Large ribosomal subunit protein uL16 (rplP), Gluconacetobacter diazotrophicus [A9H3P2]

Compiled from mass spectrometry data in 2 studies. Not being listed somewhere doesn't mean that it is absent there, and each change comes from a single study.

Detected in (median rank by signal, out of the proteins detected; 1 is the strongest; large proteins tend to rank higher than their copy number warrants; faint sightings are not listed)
- cultured cells; rank 190 of 690 (1 study)

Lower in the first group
- 2.5 mM CoCl2 vs untreated — Gluconacetobacter diazotrophicus PAL5 cells grown to exponential phase — 1.9× (n=3)
- 3.5 mM zinc chloride (12 h) vs untreated — Gluconacetobacter diazotrophicus PAL5 cell cultures — 4.5× (n=3)